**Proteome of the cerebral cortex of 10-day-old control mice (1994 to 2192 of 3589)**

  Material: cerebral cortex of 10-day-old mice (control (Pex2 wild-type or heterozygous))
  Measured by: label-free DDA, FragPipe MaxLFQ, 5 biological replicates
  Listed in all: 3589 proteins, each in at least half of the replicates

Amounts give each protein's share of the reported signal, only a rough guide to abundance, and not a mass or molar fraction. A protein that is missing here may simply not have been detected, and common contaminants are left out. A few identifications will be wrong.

Aarsd1 (Alanyl-tRNA editing protein Aarsd1) [Q3THG9]: 51 ppm; Ubl4a (Ubiquitin-like protein 4A) [P21126]: 51 ppm; Pnn (Pinin) [O35691]: 51 ppm; Pick1 (PRKCA-binding protein) [Q62083]: 51 ppm; Txn2 (Thioredoxin, mitochondrial) [P97493]: 51 ppm; Nlgn2 (Neuroligin-2) [Q69ZK9]: 51 ppm; Ubqln1 (Ubiquilin-1) [Q8R317]: 51 ppm; Kifbp (KIF-binding protein) [Q6ZPU9]: 50 ppm; Mindy1 (Ubiquitin carboxyl-terminal hydrolase MINDY-1) [Q76LS9]: 50 ppm; Sf3a3 (Splicing factor 3A subunit 3) [Q9D554]: 50 ppm; Acsl3 (Fatty acid CoA ligase Acsl3) [Q9CZW4]: 50 ppm; Top1 (DNA topoisomerase 1) [Q04750]: 50 ppm; Dcps (m7GpppX diphosphatase) [Q9DAR7]: 50 ppm; Tmem11 (Transmembrane protein 11, mitochondrial) [Q8BK08]: 50 ppm; Gapvd1 (GTPase-activating protein and VPS9 domain-containing protein 1) [Q6PAR5]: 50 ppm; Plcxd3 (PI-PLC X domain-containing protein 3) [Q8BLJ3]: 50 ppm; Srrm2 (Serine/arginine repetitive matrix protein 2) [Q8BTI8]: 50 ppm; Slc27a4 (Long-chain fatty acid transport protein 4) [Q91VE0]: 50 ppm; Dnajc7 (DnaJ homolog subfamily C member 7) [Q9QYI3]: 50 ppm; Lman1 (Protein ERGIC-53) [Q9D0F3]: 50 ppm; Kctd16 (BTB/POZ domain-containing protein KCTD16) [Q5DTY9]: 50 ppm; Pabpn1 (Polyadenylate-binding protein 2) [Q8CCS6]: 50 ppm; Faf2 (FAS-associated factor 2) [Q3TDN2]: 50 ppm; Ube3c (Ubiquitin-protein ligase E3C) [Q80U95]: 50 ppm.
Sf1 (Splicing factor 1) [Q64213]: 50 ppm; Adsl (Adenylosuccinate lyase) [P54822]: 50 ppm; Vac14 (Protein VAC14 homolog) [Q80WQ2]: 50 ppm; B3glct (Beta-1,3-glucosyltransferase) [Q8BHT6]: 50 ppm; Cul4b (Cullin-4B) [A2A432]: 50 ppm; Ufc1 (Ubiquitin-fold modifier-conjugating enzyme 1) [Q9CR09]: 50 ppm; Impdh1 (Inosine-5'-monophosphate dehydrogenase 1) [P50096]: 50 ppm; Mccc2 (Methylcrotonoyl-CoA carboxylase beta chain, mitochondrial) [Q3ULD5]: 49 ppm; Sorbs2 (Sorbin and SH3 domain-containing protein 2) [Q3UTJ2]: 49 ppm; Lrrc7 (Leucine-rich repeat-containing protein 7) [Q80TE7]: 49 ppm; Hagh (Hydroxyacylglutathione hydrolase, mitochondrial) [Q99KB8]: 49 ppm; Ttc9 (Tetratricopeptide repeat protein 9A) [Q3V038]: 49 ppm; Ubr4 (E3 ubiquitin-protein ligase UBR4) [A2AN08]: 49 ppm; Zbtb18 (Zinc finger and BTB domain-containing protein 18) [Q9WUK6]: 49 ppm; Thrap3 (Thyroid hormone receptor-associated protein 3) [Q569Z6]: 49 ppm; Syn3 (Synapsin-3) [Q8JZP2]: 49 ppm; Nebl (LIM zinc-binding domain-containing Nebulette) [Q9DC07]: 49 ppm; Ank3 (Ankyrin-3) [G5E8K5]: 49 ppm; Cplx2 (Complexin-2) [P84086]: 49 ppm; Podxl2 (Podocalyxin-like protein 2) [Q8CAE9]: 49 ppm; Lmnb2 (Lamin-B2) [P21619]: 49 ppm; Vps16 (Vacuolar protein sorting-associated protein 16 homolog) [Q920Q4]: 49 ppm; Rab23 (Ras-related protein Rab-23) [P35288]: 49 ppm; Brox (BRO1 domain-containing protein BROX) [Q8K2Q7]: 49 ppm.
Gipc1 (PDZ domain-containing protein GIPC1) [Q9Z0G0]: 49 ppm; Dact3 (Dapper homolog 3) [Q0PHV7]: 48 ppm; Nrp2 (Neuropilin-2) [O35375]: 48 ppm; Lsm6 (U6 snRNA-associated Sm-like protein LSm6) [P62313]: 48 ppm; Dgke (Diacylglycerol kinase epsilon) [Q9R1C6]: 48 ppm; Eea1 (Early endosome antigen 1) [Q8BL66]: 48 ppm; Ythdf3 (YTH domain-containing family protein 3) [Q8BYK6]: 48 ppm; Cdc42ep4 (Cdc42 effector protein 4) [Q9JM96]: 48 ppm; Copg2 (Coatomer subunit gamma-2) [Q9QXK3]: 48 ppm; Icam5 (Intercellular adhesion molecule 5) [Q60625]: 48 ppm; Csk (Tyrosine-protein kinase CSK) [P41241]: 48 ppm; Cryz (Quinone oxidoreductase) [P47199]: 48 ppm, detected in 4 of 5; Ybx3 (Y-box-binding protein 3) [Q9JKB3]: 48 ppm; Aplp2 (Amyloid beta precursor like protein 2) [Q06335]: 48 ppm; Map2k6 (Dual specificity mitogen-activated protein kinase kinase 6) [P70236]: 48 ppm; Elmo2 (Engulfment and cell motility protein 2) [Q8BHL5]: 48 ppm; Carm1 (Histone-arginine methyltransferase CARM1) [Q9WVG6]: 48 ppm; Apmap (Adipocyte plasma membrane-associated protein) [Q9D7N9]: 48 ppm; Tsc2 (Tuberin) [Q61037]: 47 ppm; Robo2 (Roundabout homolog 2) [Q7TPD3]: 47 ppm; S100b (Protein S100-B) [P50114]: 47 ppm, detected in 4 of 5; Pcyt1a (Choline-phosphate cytidylyltransferase A) [P49586]: 47 ppm; Rbm14 (RNA-binding protein 14) [Q8C2Q3]: 47 ppm; Exoc3 (Exocyst complex component 3) [Q6KAR6]: 47 ppm.
Vps50 (Syndetin) [Q8CI71]: 47 ppm; Mtnd5 (NADH-ubiquinone oxidoreductase chain 5) [P03921]: 47 ppm, detected in 4 of 5; Rnf214 (RING finger protein 214) [Q8BFU3]: 47 ppm; Gja1 (Gap junction alpha-1 protein) [P23242]: 47 ppm; Igsf3 (Immunoglobulin superfamily member 3) [Q6ZQA6]: 47 ppm; Pigs (GPI-anchor transamidase component PIGS) [Q6PD26]: 47 ppm; Csnk1e (Casein kinase I isoform epsilon) [Q9JMK2]: 47 ppm; Dnal1 (Dynein axonemal light chain 1) [Q05A62]: 47 ppm; Wfs1 (Wolframin) [P56695]: 47 ppm; Nucks1 (Nuclear ubiquitous casein and cyclin-dependent kinase substrate 1) [Q80XU3]: 47 ppm; Vps52 (Vacuolar protein sorting-associated protein 52 homolog) [Q8C754]: 47 ppm; Acsl1 (Long-chain-fatty-acid--CoA ligase 1) [P41216]: 47 ppm; Tial1 (Nucleolysin TIAR) [P70318]: 47 ppm; Ppih (Peptidyl-prolyl cis-trans isomerase H) [Q9D868]: 47 ppm; Arl1 (ADP-ribosylation factor-like protein 1) [P61211]: 47 ppm; Atg3 (Ubiquitin-like-conjugating enzyme ATG3) [Q9CPX6]: 47 ppm; Grhpr (Glyoxylate reductase/hydroxypyruvate reductase) [Q91Z53]: 47 ppm; Sf3b6 (Splicing factor 3B subunit 6) [P59708]: 46 ppm, detected in 4 of 5; Pgap1 (GPI inositol-deacylase) [Q3UUQ7]: 46 ppm; Ppm1h (Protein phosphatase 1H) [Q3UYC0]: 46 ppm; Eif2a (Eukaryotic translation initiation factor 2A) [Q8BJW6]: 46 ppm; Capns1 (Calpain small subunit 1) [O88456]: 46 ppm; Dnaja3 (DnaJ homolog subfamily A member 3, mitochondrial) [Q99M87]: 46 ppm; Fbxl16 (F-box/LRR-repeat protein 16) [A2RT62]: 46 ppm.
Lamtor1 (Ragulator complex protein LAMTOR1) [Q9CQ22]: 46 ppm; Exoc2 (Exocyst complex component 2) [Q9D4H1]: 46 ppm; Ndufaf2 (NADH dehydrogenase [ubiquinone] 1 alpha subcomplex assembly factor 2) [Q59J78]: 46 ppm; Slc6a9 (Sodium- and chloride-dependent glycine transporter 1) [P28571]: 46 ppm; Ccdc6 (Coiled-coil domain-containing protein 6) [D3YZP9]: 46 ppm; Eef1e1 (Eukaryotic translation elongation factor 1 epsilon-1) [Q9D1M4]: 46 ppm; Acin1 (Apoptotic chromatin condensation inducer in the nucleus) [Q9JIX8]: 46 ppm; Hcfc1 (Host cell factor 1) [Q61191]: 46 ppm; Dlg1 (Disks large homolog 1) [Q811D0]: 46 ppm; Syt7 (Synaptotagmin-7) [Q9R0N7]: 46 ppm; Arfgef3 (Brefeldin A-inhibited guanine nucleotide-exchange protein 3) [Q3UGY8]: 46 ppm; Sqstm1 (Sequestosome-1) [Q64337]: 46 ppm; Pam16 (Mitochondrial import inner membrane translocase subunit TIM16) [Q9CQV1]: 46 ppm; Pdcd10 (Programmed cell death protein 10) [Q8VE70]: 45 ppm; Yme1l1 (ATP-dependent zinc metalloprotease YME1L1) [O88967]: 45 ppm; Fads2 (Acyl-CoA 6-desaturase) [Q9Z0R9]: 45 ppm; Emd (Emerin) [O08579]: 45 ppm; Ctps1 (CTP synthase 1) [P70698]: 45 ppm; Slc9a7 (Sodium/hydrogen exchanger 7) [Q8BLV3]: 45 ppm; Exog (Nuclease EXOG, mitochondrial) [Q8C163]: 45 ppm; Dtd1 (D-aminoacyl-tRNA deacylase 1) [Q9DD18]: 45 ppm; Prkag2 (5'-AMP-activated protein kinase subunit gamma-2) [Q91WG5]: 45 ppm; Slc39a10 (Zinc transporter ZIP10) [Q6P5F6]: 45 ppm; Myg1 (MYG1 exonuclease) [Q9JK81]: 45 ppm.
Rab9a (Ras-related protein Rab-9A) [Q9R0M6]: 45 ppm; Gpr158 (Metabotropic glycine receptor) [Q8C419]: 45 ppm, detected in 4 of 5; Tmem126a (Transmembrane protein 126A) [Q9D8Y1]: 45 ppm; Cmpk2 (UMP-CMP kinase 2, mitochondrial) [Q3U5Q7]: 45 ppm; Wdfy1 (WD repeat and FYVE domain-containing protein 1) [E9Q4P1]: 45 ppm; Commd10 (COMM domain-containing protein 10) [Q8JZY2]: 45 ppm; Eif2b5 (Translation initiation factor eIF2B subunit epsilon) [Q8CHW4]: 45 ppm; Tpr (Nucleoprotein TPR) [F6ZDS4]: 45 ppm; Panx1 (Pannexin-1) [Q9JIP4]: 45 ppm; Clcn4 (H(+)/Cl(-) exchange transporter 4) [Q61418]: 45 ppm; Nfu1 (NFU1 iron-sulfur cluster scaffold homolog, mitochondrial) [Q9QZ23]: 45 ppm; Cpne8 (Copine-8) [Q9DC53]: 45 ppm; Ptprg (Receptor-type tyrosine-protein phosphatase gamma) [Q05909]: 45 ppm, detected in 3 of 5; Sumo1 (Small ubiquitin-related modifier 1) [P63166]: 45 ppm; Asl (Argininosuccinate lyase) [Q91YI0]: 45 ppm; Sf3a2 (Splicing factor 3A subunit 2) [Q62203]: 45 ppm, detected in 3 of 5; Tsfm (Elongation factor Ts, mitochondrial) [Q9CZR8]: 45 ppm; Micu1 (Calcium uptake protein 1, mitochondrial) [Q8VCX5]: 45 ppm; Ddx42 (ATP-dependent RNA helicase DDX42) [Q810A7]: 45 ppm; Ilk (Scaffold protein ILK) [O55222]: 45 ppm; Srsf10 (Serine/arginine-rich splicing factor 10) [Q9R0U0]: 45 ppm; Hbs1l (HBS1-like protein) [Q69ZS7]: 45 ppm; Pclo (Protein piccolo) [Q9QYX7]: 45 ppm; Rab4b (Ras-related protein Rab-4B) [Q91ZR1]: 45 ppm.
Lrrc57 (Leucine-rich repeat-containing protein 57) [Q9D1G5]: 45 ppm; Adam22 (Disintegrin and metalloproteinase domain-containing protein 22) [Q9R1V6]: 45 ppm; Stk24 (Serine/threonine-protein kinase 24) [Q99KH8]: 45 ppm; Ppp6r2 (Serine/threonine-protein phosphatase 6 regulatory subunit 2) [Q8R3Q2]: 45 ppm; Rbm25 (RNA-binding protein 25) [B2RY56]: 45 ppm; Vgf (Neurosecretory protein VGF) [Q0VGU4]: 44 ppm; Smu1 (WD40 repeat-containing protein SMU1) [Q3UKJ7]: 44 ppm; Dtna (Dystrobrevin alpha) [Q9D2N4]: 44 ppm; Acyp2 (Acylphosphatase-2) [P56375]: 44 ppm; Plcg1 (1-phosphatidylinositol 4,5-bisphosphate phosphodiesterase gamma-1) [Q62077]: 44 ppm; Ppa2 (Inorganic pyrophosphatase 2, mitochondrial) [Q91VM9]: 44 ppm; Mtmr7 (Phosphatidylinositol-3-phosphate phosphatase MTMR7) [Q9Z2C9]: 44 ppm; Pde4dip (Myomegalin) [Q80YT7]: 44 ppm, detected in 4 of 5; Prpf6 (Pre-mRNA-processing factor 6) [Q91YR7]: 44 ppm; Vps33a (Vacuolar protein sorting-associated protein 33A) [Q9D2N9]: 44 ppm; Ncstn (Nicastrin) [P57716]: 44 ppm; Scfd1 (Sec1 family domain-containing protein 1) [Q8BRF7]: 44 ppm; Gk (Glycerol kinase) [Q64516]: 44 ppm; Bphl (Serine hydrolase BPHL) [Q8R164]: 44 ppm; C2cd2l (Phospholipid transfer protein C2CD2L) [Q80X80]: 44 ppm; Scg5 (Neuroendocrine protein 7B2) [P12961]: 44 ppm; Ptges3 (Prostaglandin E synthase 3) [Q9R0Q7]: 44 ppm; Prnp (Major prion protein) [P04925]: 44 ppm; Kalrn (Kalirin) [A2CG49]: 44 ppm.
Tm9sf3 (Transmembrane 9 superfamily member 3) [Q9ET30]: 44 ppm; Cspg4 (Chondroitin sulfate proteoglycan 4) [Q8VHY0]: 44 ppm; Anxa3 (Annexin A3) [O35639]: 44 ppm; Nolc1 (Nucleolar and coiled-body phosphoprotein 1) [E9Q5C9]: 44 ppm; Htra2 (Serine protease HTRA2, mitochondrial) [Q9JIY5]: 44 ppm; Gabrb2 (Gamma-aminobutyric acid receptor subunit beta-2) [P63137]: 43 ppm; Gid8 (Glucose-induced degradation protein 8 homolog) [Q9D7M1]: 43 ppm; Gatm (Glycine amidinotransferase, mitochondrial) [Q9D964]: 43 ppm; Rexo2 (Oligoribonuclease, mitochondrial) [Q9D8S4]: 43 ppm; Stim1 (Stromal interaction molecule 1) [P70302]: 43 ppm; Tsr2 (Pre-rRNA-processing protein TSR2 homolog) [Q8C8T8]: 43 ppm; Q91V76 (Ester hydrolase C11orf54 homolog): 43 ppm; Impact (Protein IMPACT) [O55091]: 43 ppm; Shank3 (SH3 and multiple ankyrin repeat domains protein 3) [Q4ACU6]: 43 ppm; Necab2 (N-terminal EF-hand calcium-binding protein 2) [Q91ZP9]: 43 ppm; Dhrs1 (Dehydrogenase/reductase SDR family member 1) [Q99L04]: 43 ppm; Arhgap44 (Rho GTPase-activating protein 44) [Q5SSM3]: 43 ppm; Ube2z (Ubiquitin-conjugating enzyme E2 Z) [Q3UE37]: 43 ppm; Nmral1 (NmrA-like family domain-containing protein 1) [Q8K2T1]: 43 ppm; Emc8 (ER membrane protein complex subunit 8) [O70378]: 43 ppm; Map7d1 (MAP7 domain-containing protein 1) [A2AJI0]: 43 ppm; Dnajc8 (DnaJ homolog subfamily C member 8) [Q6NZB0]: 43 ppm; Psph (Phosphoserine phosphatase) [Q99LS3]: 43 ppm; Mtx1 (Metaxin-1) [P47802]: 43 ppm.
Scarb2 (Lysosome membrane protein 2) [O35114]: 43 ppm; Mef2c (Myocyte-specific enhancer factor 2C) [Q8CFN5]: 43 ppm; Pdp1 ([Pyruvate dehydrogenase [acetyl-transferring]]-phosphatase 1, mitochondrial) [Q3UV70]: 43 ppm; Arfgef2 (Brefeldin A-inhibited guanine nucleotide-exchange protein 2) [A2A5R2]: 43 ppm; Pcyox1l (Prenylcysteine oxidase 1-like) [Q8C7K6]: 43 ppm; Cope (Coatomer subunit epsilon) [O89079]: 43 ppm; Slc39a6 (Zinc transporter ZIP6) [Q8C145]: 43 ppm.